MORF4L2 – Mortality factor 4 like 2, Chlorocebus sabaeus

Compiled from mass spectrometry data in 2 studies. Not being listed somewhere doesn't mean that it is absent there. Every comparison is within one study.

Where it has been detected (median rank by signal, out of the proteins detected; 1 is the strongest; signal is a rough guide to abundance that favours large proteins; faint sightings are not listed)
  COS-7 cells  #1700 of 7900 (1 study)
  Vero E6 cells (Chlorocebus sabaeus with Severe acute respiratory syndrome coronavirus 2)  #2700 of 6100 (1 study)

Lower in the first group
  SARS-CoV-2 infection (24 h) vs mock — Vero E6 African green monkey kidney cells — 1.7× (n=3)